Plasmodium falciparum PF3D7_1116800 – Heat shock protein 101 [Q8IIJ8]

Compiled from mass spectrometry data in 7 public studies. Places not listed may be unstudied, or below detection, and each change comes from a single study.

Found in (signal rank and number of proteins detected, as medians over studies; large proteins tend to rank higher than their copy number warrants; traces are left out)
* cultured cells (Plasmodium falciparum with Homo sapiens); rank 65 of 2500 (1 study)
* gametocytes; rank 130 of 4300 (1 study)
* cultured cells; rank 170 of 3500 (3 studies, 29 to 170)
* asexual blood stage (Plasmodium falciparum with Homo sapiens); rank 310 of 5900 (1 study)
* stage V gametocytes; rank 1100 of 2300 (1 study)

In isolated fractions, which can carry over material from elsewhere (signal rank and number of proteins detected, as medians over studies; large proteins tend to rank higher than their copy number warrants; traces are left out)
* gametocytes, 25-35% sucrose fraction; rank 310 of 1600 (1 study)
* gametocytes, 35-45% sucrose fraction; rank 490 of 1700 (1 study)